**XENTR_v90028266mg 60S ribosomal protein L13a in Xenopus tropicalis**

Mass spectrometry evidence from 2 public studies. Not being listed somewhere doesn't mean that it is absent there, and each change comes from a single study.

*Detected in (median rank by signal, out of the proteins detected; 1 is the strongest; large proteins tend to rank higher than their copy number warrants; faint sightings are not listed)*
  embryo | #260 of 1900 (1 study)
  toe tip with claw | #370 of 2100 (1 study)
  back skin | #520 of 2100 (1 study)
  toe tip | #690 of 2300 (1 study)

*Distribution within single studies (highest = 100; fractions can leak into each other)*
  toe tip with claw 100, back skin 56, toe tip 33